Title: EPHB1 Ephrin type-B receptor 1, Homo sapiens

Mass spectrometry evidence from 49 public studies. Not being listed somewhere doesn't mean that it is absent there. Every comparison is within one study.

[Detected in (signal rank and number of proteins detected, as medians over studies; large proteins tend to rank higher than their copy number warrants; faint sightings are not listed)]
• SW1463 cells: no. 1500 of 8600 (1 study)
• iPSC-derived cortical neurons: no. 1300 of 4600 (1 study)
• LGG275 astrocytoma cells: no. 1500 of 5300 (1 study)
• substantia nigra: no. 1900 of 5000 (2 studies, 600 to 3200)
• iPSC-derived neurons: no. 2400 of 7500 (4 studies, 1400 to 4000)
• RC-K8 cells: no. 2900 of 7800 (1 study)
• iPSC-derived neural cells: no. 3500 of 8300 (1 study)
• induced neurons: no. 3600 of 8700 (2 studies, 2800 to 4500)
• NCI-H660 cells: no. 4300 of 9500 (1 study)
• cerebral organoids: no. 4100 of 7800 (1 study)
• renal proximal tubular epithelial cells: no. 3700 of 6400 (1 study)
• prefrontal cortex: no. 4400 of 8500 (1 study)
• brain organoids (Homo sapiens with Oropouche virus): no. 3500 of 5200 (1 study)
• renal proximal tubular epithelial cells (Homo sapiens with BK polyomavirus): no. 3900 of 6400 (1 study)
• trophectoderm-like cells: no. 4900 of 8600 (1 study)
• blood outgrowth endothelial cells: no. 4900 of 8300 (1 study)
• induced pluripotent stem cells: no. 4800 of 7900 (2 studies, 4200 to 5500)
• colorectal cancer organoids: no. 4400 of 6400 (1 study)
• K029A cells: no. 4400 of 6300 (1 study)
• iPSC-derived midbrain dopaminergic neurons: no. 4600 of 6800 (2 studies, 4200 to 4900)
• iPSC-derived dopaminergic neurons: no. 5300 of 8800 (1 study)
• Mast97 cells: no. 5300 of 8700 (1 study)
• mesenchymal stem cells: no. 4700 of 6800 (1 study)
• iPSC-derived neuronal cells: no. 5200 of 7600 (1 study)
• iPSC-derived cardiomyocytes: no. 6200 of 11000 (1 study)
• SH-SY5Y cells: no. 5600 of 8700 (3 studies, 1000 to 5700)
• MAST109 cells: no. 5800 of 8700 (1 study)
• KCNR cells: no. 5800 of 8700 (1 study)
• lung endothelial cells: no. 5900 of 8500 (1 study)
• kidney tubular epithelial cells: no. 6300 of 9200 (1 study)
• SK-MEL-28 cells: no. 7200 of 11000 (1 study)

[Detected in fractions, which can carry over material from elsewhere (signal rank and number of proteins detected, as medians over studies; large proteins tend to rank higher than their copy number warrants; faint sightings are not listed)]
• OVCAR-8 cells, cell surface: no. 350 of 1300 (1 study)
• plasma cells, cell surface: no. 630 of 3500 (1 study)

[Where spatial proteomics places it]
• plasma membrane: THP-1 cells, iNeurons

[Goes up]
• 10-week cortical organoids differentiated from human induced pluripotent stem cells vs human induced pluripotent stem cells (UCLiOO017-A-1 line); cortical organoids (IDMA medium) vs undifferentiated iPSCs: quantified only in IDMA organoid (n=3)
• 10-week cortical organoids differentiated from human induced pluripotent stem cells vs human induced pluripotent stem cells (UCLiOO017-A-1 line); cortical organoids (BrainPhys medium) vs undifferentiated iPSCs: quantified only in BrainPhys organoid (n=3)
• human neural stem cells differentiated in culture for 14 days vs human neural stem cells in culture; 14 days of differentiation (PBS) vs undifferentiated: 4.4-fold (n=3)
• human HT-1080 fibrosarcoma cells; RSL3 vs vehicle (DMSO): 1.4-fold (n=3)
• human hiPSC-derived Ngn2-induced neurons vs human hiPSCs; Ngn2-induced neurons (18 days) vs hiPSCs: 5-fold (n=2)
• human iPSC-derived cells carrying doxycycline-inducible NGN2, cultured feeder-free; day 7 of neuronal induction vs undifferentiated iPSCs: 2.4-fold (n=3)
• human iPSC-derived cells carrying doxycycline-inducible NGN2, cultured feeder-free; day 14 of neuronal induction vs undifferentiated iPSCs: 2.7-fold (n=3)
• human KOLF2.1J iPSCs differentiated into neurons in culture; day 3 of neuronal differentiation vs undifferentiated iPSCs: 7.1-fold (n=5)
• human KOLF2.1J iPSCs differentiated into neurons in culture; day 7 of neuronal differentiation vs undifferentiated iPSCs: 18-fold (n=5)
• human KOLF2.1J iPSCs differentiated into neurons in culture; day 10 of neuronal differentiation vs undifferentiated iPSCs: 16-fold (n=5)
• human KOLF2.1J iPSCs differentiated into neurons in culture; day 14 of neuronal differentiation vs undifferentiated iPSCs: 17-fold (n=5); this study has 2 more such comparisons
• primary human myotubes differentiated in culture from skeletal muscle myoblasts in serum-free medium; IGF1 supplementation vs none, day 5 of differentiation: 3.3-fold (n=4)
• primary human myotubes differentiated in culture from skeletal muscle myoblasts in serum-free medium; IGF1 supplementation vs none, day 7 of differentiation: 2.3-fold (n=4)
• primary human myotubes differentiated in culture from skeletal muscle myoblasts in serum-free medium; IGF1 supplementation vs none, day 8 of differentiation: 2.3-fold (n=4)
• primary human myotubes differentiated in culture from skeletal muscle myoblasts in serum-free medium; IGF1 supplementation vs none, day 9 of differentiation: 3.3-fold (n=4)
• primary human myotubes differentiated in culture from skeletal muscle myoblasts in serum-free medium; IGF1 supplementation vs none, day 10 of differentiation: 4.5-fold (n=4)
• human ReNcell neural stem cells differentiated into neurons; day 3 vs day 0 of neuronal induction, 2D culture: 7-fold (n=2)
• human ReNcell neural stem cells differentiated into neurons; day 8 vs day 0 of neuronal induction, 2D culture: 8.8-fold (n=2)
• human ReNcell neural stem cells differentiated into neurons; day 18 vs day 0 of neuronal induction, 2D culture: 8.9-fold (n=2)
• human ReNcell neural stem cells differentiated into neurons; day 3 vs day 0 of neuronal induction, 3D culture: 8.4-fold (n=2); this study has 2 more such comparisons

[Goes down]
• human neocortex-derived neuroepithelial stem cell cultures; 120 days of differentiation vs undifferentiated stem cells: 2.8-fold (n=2)
• human EW-7 Ewing sarcoma cells with doxycycline-inducible EWSR1-FLI1 shRNA; doxycycline-induced EWSR1-FLI1 knockdown vs untreated: 1.6-fold (n=3)
• proliferative early-passage human IMR90 lung fibroblasts; DMAG-17 (3 days) vs untreated: 2.3-fold (n=3)
• proliferative early-passage human IMR90 lung fibroblasts; serum starvation (0.01% FBS, 1 day) vs complete medium: quantified only in untreated (n=3)
• H9 human embryonic stem cells differentiating into induced neurons by NGN2 induction; day 4 vs day 0 of neuronal differentiation: 1.4-fold (n=2)
• H9 human embryonic stem cells differentiating into induced neurons by NGN2 induction; day 6 vs day 0 of neuronal differentiation: 1.4-fold (n=2)
• H9 human embryonic stem cells differentiating into induced neurons by NGN2 induction; day 12 vs day 0 of neuronal differentiation: 1.4-fold (n=2)
• human UM-Chor1 chordoma cells expressing Cas9; TBXT-inhibiting DARPin D4 vs control DARPin E3_5, both with non-targeting sgRNA: quantified only in control (n=3)
• human UM-Chor1 chordoma cells expressing Cas9; TBXT-inhibiting DARPin D4 vs control DARPin E3_5, both with IGFBP3 knockout: quantified only in IGFBP3 KO (n=3)

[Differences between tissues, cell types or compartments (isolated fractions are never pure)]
• conditioned medium of human DiFi colorectal cancer cells; exomeres vs extracellular vesicle pellet, 2D culture: quantified only in EV pellet 2D (n=3)
• sorted cells of the IDH1-mutant astrocytoma-derived line LGG275 after growth factor withdrawal; CD44-negative GLAST-negative oligodendrocyte-like cells vs CD44-positive GLAST-positive astrocyte-like cells: 1.5-fold lower (n=3)

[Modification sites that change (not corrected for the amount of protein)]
• Y582 tyrosine phosphorylation (P54762): human HBL1 B-cell lymphoma cells; CSK inhibitor (15 min) vs DMSO: 2.2-fold lower (n=3)